**M1BP (LD30467p) in Drosophila melanogaster**

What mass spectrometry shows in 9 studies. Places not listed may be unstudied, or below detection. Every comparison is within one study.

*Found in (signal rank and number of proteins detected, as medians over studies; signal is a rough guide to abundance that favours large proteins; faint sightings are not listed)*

head; #3300 of 5800 (2 studies, 3300 to 3400)
S2R+ cells; #2900 of 4300 (1 study)
prepupa; #4000 of 6900 (1 study)

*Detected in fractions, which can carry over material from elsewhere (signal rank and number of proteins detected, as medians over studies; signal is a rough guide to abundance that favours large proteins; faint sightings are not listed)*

embryo, nuclear matrix; #97 of 1300 (1 study)
embryo, nucleus; #430 of 3600 (1 study)
L2-4 cells, final pellet; #850 of 3300 (1 study)

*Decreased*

P. entomophila infection (6 h) vs uninfected, in dissected guts of adult male Drosophila melanogaster: 1.6-fold (n=5)
P. entomophila infection (16 h) vs uninfected, in dissected guts of adult male Drosophila melanogaster: 1.6-fold (n=5)
P. entomophila infection (16 h) vs uninfected, in dissected guts of adult female Drosophila melanogaster: 2.1-fold (n=5)

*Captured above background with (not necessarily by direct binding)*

hangover-FLAG anti-FLAG IP vs untagged control anti-FLAG IP, in nuclear extracts of Drosophila S2 cells: 17-fold (n=3)
hangover-GFP anti-GFP IP vs untagged control anti-GFP IP, in nuclear extracts of Drosophila S2 cells: 29-fold (n=3)